Endocytosed surface proteins in hypoxic human U87MG glioma cells [1-188 of 376]

U87MG glioma cells were held at 1% oxygen for 24 hours. Their surface proteins were then tagged on ice with a cleavable, membrane-impermeable biotin, and the cells were allowed to internalize for 2 hours at 37 °C under the same oxygen level. Surface biotin was stripped with MesNa so that only internalized proteins are captured on streptavidin. The comparison is a background capture from stripped hypoxic cells.

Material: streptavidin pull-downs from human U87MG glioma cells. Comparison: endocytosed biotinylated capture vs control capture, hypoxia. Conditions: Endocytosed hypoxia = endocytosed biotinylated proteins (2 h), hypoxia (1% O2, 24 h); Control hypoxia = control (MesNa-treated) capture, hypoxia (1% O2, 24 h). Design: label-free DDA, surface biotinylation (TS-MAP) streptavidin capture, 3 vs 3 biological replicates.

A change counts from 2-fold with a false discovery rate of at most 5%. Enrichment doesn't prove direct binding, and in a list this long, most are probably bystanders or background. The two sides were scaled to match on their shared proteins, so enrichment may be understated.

Of 1503 proteins compared, 376 were enriched.

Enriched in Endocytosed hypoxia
{"gene_name": "PTGFRN", "protein": "Prostaglandin F2 receptor negative regulator", "fold_change": "630×", "q": "2e-06"}
{"gene_name": "SLC4A2", "protein": "Anion exchange protein 2", "fold_change": "630×", "q": "1e-06"}
{"gene_name": "ITGB1", "protein": "Integrin beta-1", "fold_change": "280×", "q": "5e-08"}
{"gene_name": "ITGAV", "protein": "Integrin alpha-V", "fold_change": "230×", "q": "5e-06"}
{"gene_name": "ITGA5", "protein": "Integrin alpha-5", "fold_change": "180×", "q": 0.0002}
{"gene_name": "LDLR", "protein": "Low-density lipoprotein receptor", "fold_change": "180×", "q": "4e-08"}
{"gene_name": "IGF2R", "protein": "Cation-independent mannose-6-phosphate receptor", "fold_change": "160×", "q": "1e-07"}
{"gene_name": "ANO6", "protein": "Anoctamin-6", "fold_change": "120×", "q": "9e-07"}
{"gene_name": "HLA-DRB1", "protein": "HLA class II histocompatibility antigen, DRB1 beta chain", "fold_change": "120×", "q": "7e-06"}
{"gene_name": "CD44", "protein": "CD44 antigen", "fold_change": "97×", "q": 0.003}
{"gene_name": "SLC39A14", "protein": "Metal cation symporter ZIP14", "fold_change": "86×", "q": "2e-06"}
{"gene_name": "PTPRK", "protein": "Receptor-type tyrosine-protein phosphatase kappa", "fold_change": "80×", "q": "4e-06"}
{"gene_name": "LRP1", "protein": "Prolow-density lipoprotein receptor-related protein 1", "fold_change": "78×", "q": "7e-08"}
{"gene_name": "ADAM9", "protein": "Disintegrin and metalloproteinase domain-containing protein 9", "fold_change": "45×", "q": "1e-06"}
{"gene_name": "ITGA3", "protein": "Integrin alpha-3", "fold_change": "42×", "q": "1e-07"}
{"gene_name": "CSPG4", "protein": "Chondroitin sulfate proteoglycan 4", "fold_change": "36×", "q": "3e-06"}
{"gene_name": "SPPL2A", "protein": "Signal peptide peptidase-like 2A", "fold_change": "29×", "q": "6e-06"}
{"gene_name": "TGFBI", "protein": "Transforming growth factor-beta-induced protein ig-h3", "fold_change": "23×", "q": "1e-07"}
{"gene_name": "PROCR", "protein": "Endothelial protein C receptor", "fold_change": "23×", "q": "1e-05"}
{"gene_name": "SLC16A1", "protein": "Monocarboxylate transporter 1", "fold_change": "20×", "q": "2e-05"}
{"gene_name": "LRRC15", "protein": "Leucine-rich repeat-containing protein 15", "fold_change": "17×", "q": "3e-06"}
{"gene_name": "CAMK2D", "protein": "Calcium/calmodulin-dependent protein kinase type II subunit delta", "fold_change": "16×", "q": "2e-06"}
{"gene_name": "PLD3", "protein": "5'-3' exonuclease PLD3", "fold_change": "16×", "q": "3e-06"}
{"gene_name": "SLC1A5", "protein": "Neutral amino acid transporter B(0)", "fold_change": "16×", "q": "3e-06"}
{"gene_name": "HLA-C", "protein": "HLA class I histocompatibility antigen, C alpha chain", "fold_change": "15×", "q": "1e-07"}
{"gene_name": "NT5E", "protein": "5'-nucleotidase", "fold_change": "15×", "q": "3e-07"}
{"gene_name": "TFRC", "protein": "Transferrin receptor protein 1", "fold_change": "14×", "q": "1e-07"}
{"gene_name": "ATP1B1", "protein": "Sodium/potassium-transporting ATPase subunit beta-1", "fold_change": "14×", "q": "4e-05"}
{"gene_name": "NOTCH2", "protein": "Neurogenic locus notch homolog protein 2", "fold_change": "13×", "q": "1e-05"}
{"gene_name": "SLC30A1", "protein": "Proton-coupled zinc antiporter SLC30A1", "fold_change": "13×", "q": "2e-05"}
{"gene_name": "SLC38A2", "protein": "Sodium-coupled neutral amino acid symporter 2", "fold_change": "12×", "q": "5e-05"}
{"gene_name": "ADGRE5", "protein": "Adhesion G protein-coupled receptor E5", "fold_change": "12×", "q": "7e-05"}
{"gene_name": "MYO1B", "protein": "Unconventional myosin-Ib", "fold_change": "12×", "q": 0.0004}
{"gene_name": "CA9", "protein": "Carbonic anhydrase 9", "fold_change": "12×", "q": 0.0003}
{"gene_name": "LGALS1", "protein": "Galectin-1", "fold_change": "12×", "q": "2e-07"}
{"gene_name": "MCAM", "protein": "Cell surface glycoprotein MUC18", "fold_change": "12×", "q": "9e-05"}
{"gene_name": "SLC12A4", "protein": "Solute carrier family 12 member 4", "fold_change": "11×", "q": 0.002}
{"gene_name": "TMEM59", "protein": "Transmembrane protein 59", "fold_change": "11×", "q": "3e-05"}
{"gene_name": "RPL32", "protein": "Large ribosomal subunit protein eL32", "fold_change": "10×", "q": "4e-05"}
{"gene_name": "LIMS1", "protein": "LIM and senescent cell antigen-like-containing domain protein 1", "fold_change": "10×", "q": 0.001}
{"gene_name": "SLC2A3", "protein": "Solute carrier family 2, facilitated glucose transporter member 3", "fold_change": "9.7×", "q": "2e-05"}
{"gene_name": "HLA-A", "protein": "HLA class I histocompatibility antigen, A alpha chain", "fold_change": "9.6×", "q": "2e-06"}
{"gene_name": "TMEM30A", "protein": "Cell cycle control protein 50A", "fold_change": "9.5×", "q": 0.0004}
{"gene_name": "SLC35E1", "protein": "Solute carrier family 35 member E1", "fold_change": "9.4×", "q": "8e-05"}
{"gene_name": "ARF4", "protein": "ADP-ribosylation factor 4", "fold_change": "8.9×", "q": "1e-05"}
{"gene_name": "TFPI2", "protein": "Tissue factor pathway inhibitor 2", "fold_change": "8.2×", "q": "1e-07"}
{"gene_name": "CAV1", "protein": "Caveolin-1", "fold_change": "8.1×", "q": 0.006}
{"gene_name": "CTNNB1", "protein": "Catenin beta-1", "fold_change": "7.7×", "q": 0.0008}
{"gene_name": "MYO1E", "protein": "Unconventional myosin-Ie", "fold_change": "7.5×", "q": 0.0002}
{"gene_name": "ATP1A1", "protein": "Sodium/potassium-transporting ATPase subunit alpha-1", "fold_change": "7.3×", "q": "1e-07"}
{"gene_name": "EPDR1", "protein": "Mammalian ependymin-related protein 1", "fold_change": "7.3×", "q": "3e-06"}
{"gene_name": "ATP2B4", "protein": "Plasma membrane calcium-transporting ATPase 4", "fold_change": "7.2×", "q": "9e-06"}
{"gene_name": "SLC5A3", "protein": "Sodium/myo-inositol cotransporter", "fold_change": "7.2×", "q": 0.0008}
{"gene_name": "RPL18A", "protein": "Large ribosomal subunit protein eL20", "fold_change": "7.1×", "q": "5e-07"}
{"gene_name": "ATP6V0A1", "protein": "V-type proton ATPase 116 kDa subunit a 1", "fold_change": "7.1×", "q": "2e-05"}
{"gene_name": "EGFR", "protein": "Epidermal growth factor receptor", "fold_change": "6.8×", "q": "7e-06"}
{"gene_name": "STEAP3", "protein": "Metalloreductase STEAP3", "fold_change": "6.8×", "q": 0.0005}
{"gene_name": "RPL10A", "protein": "Large ribosomal subunit protein uL1", "fold_change": "6.7×", "q": "5e-05"}
{"gene_name": "RPL7", "protein": "Large ribosomal subunit protein uL30", "fold_change": "6.7×", "q": "5e-06"}
{"gene_name": "PRKDC", "protein": "DNA-dependent protein kinase catalytic subunit", "fold_change": "6.6×", "q": "2e-05"}
{"gene_name": "GJA1", "protein": "Gap junction alpha-1 protein", "fold_change": "6.5×", "q": "6e-06"}
{"gene_name": "STT3A", "protein": "Dolichyl-diphosphooligosaccharide--protein glycosyltransferase subunit STT3A", "fold_change": "6.5×", "q": "2e-05"}
{"gene_name": "ATP6V1C1", "protein": "V-type proton ATPase subunit C 1", "fold_change": "6.3×", "q": 0.002}
{"gene_name": "ATP2B1", "protein": "Plasma membrane calcium-transporting ATPase 1", "fold_change": "6.3×", "q": 0.0006}
{"gene_name": "ATP1B3", "protein": "Sodium/potassium-transporting ATPase subunit beta-3", "fold_change": "6.2×", "q": "9e-06"}
{"gene_name": "PLXNB2", "protein": "Plexin-B2", "fold_change": "6.1×", "q": 0.0003}
{"gene_name": "TECR", "protein": "Very-long-chain enoyl-CoA reductase", "fold_change": "6×", "q": 0.0006}
{"gene_name": "GLUD1", "protein": "Glutamate dehydrogenase 1, mitochondrial", "fold_change": "6×", "q": 0.0005}
{"gene_name": "ARHGEF1", "protein": "Rho guanine nucleotide exchange factor 1", "fold_change": "5.9×", "q": 0.0006}
{"gene_name": "BOLA2", "protein": "BolA-like protein 2", "fold_change": "5.9×", "q": 0.0002}
{"gene_name": "SLC3A2", "protein": "Amino acid transporter heavy chain SLC3A2", "fold_change": "5.8×", "q": "2e-07"}
{"gene_name": "NRP2", "protein": "Neuropilin-2", "fold_change": "5.7×", "q": 0.0007}
{"gene_name": "PES1", "protein": "Pescadillo homolog", "fold_change": "5.7×", "q": 0.002}
{"gene_name": "SMC1A", "protein": "Structural maintenance of chromosomes protein 1A", "fold_change": "5.3×", "q": 0.001}
{"gene_name": "PPP2CA", "protein": "Serine/threonine-protein phosphatase 2A catalytic subunit alpha isoform", "fold_change": "5.2×", "q": "6e-06"}
{"gene_name": "MYO1C", "protein": "Unconventional myosin-Ic", "fold_change": "5.2×", "q": 0.005}
{"gene_name": "WNT5B", "protein": "Protein Wnt-5b", "fold_change": "5.1×", "q": 0.004}
{"gene_name": "ALDH1A3", "protein": "Retinaldehyde dehydrogenase 3", "fold_change": "5.1×", "q": 0.0008}
{"gene_name": "EIF3L", "protein": "Eukaryotic translation initiation factor 3 subunit L", "fold_change": "5.1×", "q": 0.0006}
{"gene_name": "RPL38", "protein": "Large ribosomal subunit protein eL38", "fold_change": "5×", "q": 0.0002}
{"gene_name": "ARPC4", "protein": "Actin-related protein 2/3 complex subunit 4", "fold_change": "5×", "q": 0.002}
{"gene_name": "LARS1", "protein": "Leucine--tRNA ligase, cytoplasmic", "fold_change": "5×", "q": 0.0004}
{"gene_name": "RPL4", "protein": "Large ribosomal subunit protein uL4", "fold_change": "5×", "q": "3e-06"}
{"gene_name": "TRIOBP", "protein": "TRIO and F-actin-binding protein", "fold_change": "4.9×", "q": 0.0001}
{"gene_name": "RPS17", "protein": "Small ribosomal subunit protein eS17", "fold_change": "4.9×", "q": 0.0002}
{"gene_name": "AIMP1", "protein": "Aminoacyl tRNA synthase complex-interacting multifunctional protein 1", "fold_change": "4.9×", "q": 0.0004}
{"gene_name": "STRN", "protein": "Striatin", "fold_change": "4.9×", "q": 0.003}
{"gene_name": "RPS24", "protein": "Small ribosomal subunit protein eS24", "fold_change": "4.8×", "q": 0.02}
{"gene_name": "MAP4K4", "protein": "Mitogen-activated protein kinase kinase kinase kinase 4", "fold_change": "4.8×", "q": 0.003}
{"gene_name": "DNM1", "protein": "Dynamin-1", "fold_change": "4.7×", "q": 0.003}
{"gene_name": "NRP1", "protein": "Neuropilin-1", "fold_change": "4.6×", "q": "4e-05"}
{"gene_name": "ACTR10", "protein": "Actin-related protein 10", "fold_change": "4.6×", "q": 0.0002}
{"gene_name": "TBC1D5", "protein": "TBC1 domain family member 5", "fold_change": "4.6×", "q": 0.005}
{"gene_name": "AIMP2", "protein": "Aminoacyl tRNA synthase complex-interacting multifunctional protein 2", "fold_change": "4.6×", "q": 0.0001}

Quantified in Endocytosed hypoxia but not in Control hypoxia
{"symbol": "ITGB3", "name": "Integrin beta-3", "replicates_detected": "3/3"}
{"symbol": "NCSTN", "name": "Nicastrin", "replicates_detected": "3/3"}
{"symbol": "TPBG", "name": "Trophoblast glycoprotein", "replicates_detected": "3/3"}
{"symbol": "ITGA2", "name": "Integrin alpha-2", "replicates_detected": "3/3"}
{"symbol": "CD151", "name": "CD151 antigen", "replicates_detected": "3/3"}
{"symbol": "SLC7A5", "name": "Large neutral amino acids transporter small subunit 1", "replicates_detected": "3/3"}
{"symbol": "LAMP1", "name": "Lysosome-associated membrane glycoprotein 1", "replicates_detected": "3/3"}
{"symbol": "DCBLD2", "name": "Discoidin, CUB and LCCL domain-containing protein 2", "replicates_detected": "3/3"}
{"symbol": "MME", "name": "Neprilysin", "replicates_detected": "3/3"}
{"symbol": "ALCAM", "name": "CD166 antigen", "replicates_detected": "3/3"}
{"symbol": "PIEZO1", "name": "Piezo-type mechanosensitive ion channel component 1", "replicates_detected": "3/3"}
{"symbol": "ABCC1", "name": "Multidrug resistance-associated protein 1", "replicates_detected": "3/3"}
{"symbol": "CD70", "name": "CD70 antigen", "replicates_detected": "3/3"}
{"symbol": "ITFG1", "name": "T-cell immunomodulatory protein", "replicates_detected": "3/3"}
{"symbol": "GPRC5A", "name": "Retinoic acid-induced protein 3", "replicates_detected": "3/3"}
{"symbol": "HLA-DRA", "name": "HLA class II histocompatibility antigen, DR alpha chain", "replicates_detected": "3/3"}
{"symbol": "LRRC8E", "name": "Volume-regulated anion channel subunit LRRC8E", "replicates_detected": "3/3"}
{"symbol": "GLIPR1", "name": "Glioma pathogenesis-related protein 1", "replicates_detected": "3/3"}
{"symbol": "MPZL1", "name": "Myelin protein zero-like protein 1", "replicates_detected": "3/3"}
{"symbol": "SLC7A1", "name": "High affinity cationic amino acid transporter 1", "replicates_detected": "3/3"}
{"symbol": "IL6ST", "name": "Interleukin-6 receptor subunit beta", "replicates_detected": "3/3"}
{"symbol": "LNPEP", "name": "Leucyl-cystinyl aminopeptidase", "replicates_detected": "3/3"}
{"symbol": "TMEM63B", "name": "Mechanosensitive cation channel TMEM63B", "replicates_detected": "3/3"}
{"symbol": "VLDLR", "name": "Very low-density lipoprotein receptor", "replicates_detected": "3/3"}
{"symbol": "SLC4A7", "name": "Sodium bicarbonate cotransporter 3", "replicates_detected": "3/3"}
{"symbol": "SEZ6L2", "name": "Seizure 6-like protein 2", "replicates_detected": "3/3"}
{"symbol": "BSG", "name": "Basigin", "replicates_detected": "3/3"}
{"symbol": "NECTIN2", "name": "Nectin-2", "replicates_detected": "3/3"}
{"symbol": "PTGES", "name": "Prostaglandin E synthase", "replicates_detected": "3/3"}
{"symbol": "SCAMP2", "name": "Secretory carrier-associated membrane protein 2", "replicates_detected": "3/3"}
{"symbol": "RPL37A", "name": "Large ribosomal subunit protein eL43", "replicates_detected": "3/3"}
{"symbol": "SLC44A1", "name": "Choline transporter-like protein 1", "replicates_detected": "3/3"}
{"symbol": "CLMP", "name": "CXADR-like membrane protein", "replicates_detected": "3/3"}
{"symbol": "PODXL", "name": "Podocalyxin", "replicates_detected": "3/3"}
{"symbol": "SLC6A6", "name": "Sodium- and chloride-dependent taurine transporter", "replicates_detected": "3/3"}
{"symbol": "CPD", "name": "Carboxypeptidase D", "replicates_detected": "3/3"}
{"symbol": "IGSF8", "name": "Immunoglobulin superfamily member 8", "replicates_detected": "3/3"}
{"symbol": "HEG1", "name": "Protein HEG homolog 1", "replicates_detected": "3/3"}
{"symbol": "APOE", "name": "Apolipoprotein E", "replicates_detected": "3/3"}
{"symbol": "LMBRD2", "name": "G-protein coupled receptor-associated protein LMBRD2", "replicates_detected": "3/3"}
{"symbol": "STX12", "name": "Syntaxin-12", "replicates_detected": "3/3"}
{"symbol": "SLC20A2", "name": "Sodium-dependent phosphate transporter 2", "replicates_detected": "3/3"}
{"symbol": "F3", "name": "Tissue factor", "replicates_detected": "3/3"}
{"symbol": "NFASC", "name": "Neurofascin", "replicates_detected": "3/3"}
{"symbol": "ENPP1", "name": "Ectonucleotide pyrophosphatase/phosphodiesterase family member 1", "replicates_detected": "3/3"}
{"symbol": "JAM2", "name": "Junctional adhesion molecule B", "replicates_detected": "3/3"}
{"symbol": "NCAM1", "name": "Neural cell adhesion molecule 1", "replicates_detected": "3/3"}
{"symbol": "CCRL2", "name": "C-C chemokine receptor-like 2", "replicates_detected": "3/3"}
{"symbol": "ADAM17", "name": "Disintegrin and metalloproteinase domain-containing protein 17", "replicates_detected": "3/3"}
{"symbol": "SLC9A1", "name": "Sodium/hydrogen exchanger 1", "replicates_detected": "3/3"}
{"symbol": "NPTN", "name": "Neuroplastin", "replicates_detected": "3/3"}
{"symbol": "ANTXR2", "name": "Anthrax toxin receptor 2", "replicates_detected": "3/3"}
{"symbol": "F11R", "name": "Junctional adhesion molecule A", "replicates_detected": "3/3"}
{"symbol": "TMEM63A", "name": "Mechanosensitive cation channel TMEM63A", "replicates_detected": "3/3"}
{"symbol": "FAM234A", "name": "Protein FAM234A", "replicates_detected": "3/3"}
{"symbol": "EFNB2", "name": "Ephrin-B2", "replicates_detected": "3/3"}
{"symbol": "M6PR", "name": "Cation-dependent mannose-6-phosphate receptor", "replicates_detected": "3/3"}
{"symbol": "MYO5A", "name": "Unconventional myosin-Va", "replicates_detected": "3/3"}
{"symbol": "DSG2", "name": "Desmoglein-2", "replicates_detected": "3/3"}
{"symbol": "SEMA4B", "name": "Semaphorin-4B", "replicates_detected": "3/3"}
{"symbol": "TNFRSF10B", "name": "Tumor necrosis factor receptor superfamily member 10B", "replicates_detected": "3/3"}
{"symbol": "MYADM", "name": "Myeloid-associated differentiation marker", "replicates_detected": "3/3"}
{"symbol": "CA12", "name": "Carbonic anhydrase 12", "replicates_detected": "3/3"}
{"symbol": "TENM3", "name": "Teneurin-3", "replicates_detected": "3/3"}
{"symbol": "IGFBP3", "name": "Insulin-like growth factor-binding protein 3", "replicates_detected": "3/3"}
{"symbol": "ABHD11", "name": "sn-1-specific diacylglycerol lipase ABHD11", "replicates_detected": "3/3"}
{"symbol": "NDUFB10", "name": "NADH dehydrogenase [ubiquinone] 1 beta subcomplex subunit 10", "replicates_detected": "3/3"}
{"symbol": "CIRBP", "name": "Cold-inducible RNA-binding protein", "replicates_detected": "3/3"}
{"symbol": "FAP", "name": "Prolyl endopeptidase FAP", "replicates_detected": "3/3"}
{"symbol": "JAM3", "name": "Junctional adhesion molecule C", "replicates_detected": "3/3"}
{"symbol": "SEMA7A", "name": "Semaphorin-7A", "replicates_detected": "3/3"}
{"symbol": "AGTRAP", "name": "Type-1 angiotensin II receptor-associated protein", "replicates_detected": "3/3"}
{"symbol": "GREM1", "name": "Gremlin-1", "replicates_detected": "3/3"}
{"symbol": "SLC4A4", "name": "Electrogenic sodium bicarbonate cotransporter 1", "replicates_detected": "3/3"}
{"symbol": "MFSD6", "name": "Major facilitator superfamily domain-containing protein 6", "replicates_detected": "3/3"}
{"symbol": "RPL26L1", "name": "Ribosomal protein uL24-like", "replicates_detected": "3/3"}
{"symbol": "DPP4", "name": "Dipeptidyl peptidase 4", "replicates_detected": "3/3"}
{"symbol": "ROBO1", "name": "Roundabout homolog 1", "replicates_detected": "3/3"}
{"symbol": "CCDC80", "name": "Coiled-coil domain-containing protein 80", "replicates_detected": "3/3"}
{"symbol": "DPP3", "name": "Dipeptidyl peptidase 3", "replicates_detected": "3/3"}
{"symbol": "ADAM10", "name": "Disintegrin and metalloproteinase domain-containing protein 10", "replicates_detected": "3/3"}
{"symbol": "TTYH3", "name": "Protein tweety homolog 3", "replicates_detected": "3/3"}
{"symbol": "NPC1", "name": "NPC intracellular cholesterol transporter 1", "replicates_detected": "3/3"}
{"symbol": "ATP13A3", "name": "Polyamine-transporting ATPase 13A3", "replicates_detected": "3/3"}
{"symbol": "ITM2C", "name": "Integral membrane protein 2C", "replicates_detected": "3/3"}
{"symbol": "HLA-H", "name": "Putative HLA class I histocompatibility antigen, alpha chain H", "replicates_detected": "3/3"}
{"symbol": "DHX30", "name": "ATP-dependent RNA helicase DHX30", "replicates_detected": "3/3"}
{"symbol": "RELL1", "name": "RELT-like protein 1", "replicates_detected": "3/3"}
{"symbol": "HLA-B", "name": "HLA class I histocompatibility antigen, B alpha chain", "replicates_detected": "3/3"}
{"symbol": "YWHAQ", "name": "14-3-3 protein theta", "replicates_detected": "3/3"}
{"symbol": "GGT3P", "name": "Putative glutathione hydrolase 3 proenzyme", "replicates_detected": "3/3"}
{"symbol": "SLC38A1", "name": "Sodium-coupled neutral amino acid symporter 1", "replicates_detected": "3/3"}
{"symbol": "MTCH2", "name": "Mitochondrial carrier homolog 2", "replicates_detected": "3/3"}
{"symbol": "PEX11B", "name": "Peroxisomal membrane protein 11B", "replicates_detected": "3/3"}

Integrins (beta-1, alpha-V, alpha-5, alpha-3) and endocytic receptors such as LDLR, LRP1 and the mannose-6-phosphate receptor dominate. Integrin beta-3 and LAMP1 were not detected in the background capture. The lactate transporter MCT1 (SLC16A1) is also enriched.